atpB V-type ATP synthase beta chain, Enterococcus faecalis [Q834X8]

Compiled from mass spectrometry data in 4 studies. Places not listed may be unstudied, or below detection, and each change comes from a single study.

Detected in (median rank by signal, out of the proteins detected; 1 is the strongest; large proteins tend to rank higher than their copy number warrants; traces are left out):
  biofilm (Proteus mirabilis with Escherichia coli with Enterococcus faecalis): #360 of 5700 (1 study)
  biofilm (Proteus mirabilis with Enterococcus faecalis): #340 of 5000 (1 study)
  cultured cells: #590 of 1700 (2 studies, 370 to 810)

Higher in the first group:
  4 h vs 1 h after dilution into fresh BHI — Enterococcus faecalis OG1RF cultures in BHI broth — 1.5× (n=3)
  6 h vs 1 h after dilution into fresh BHI — Enterococcus faecalis OG1RF cultures in BHI broth — 2× (n=3)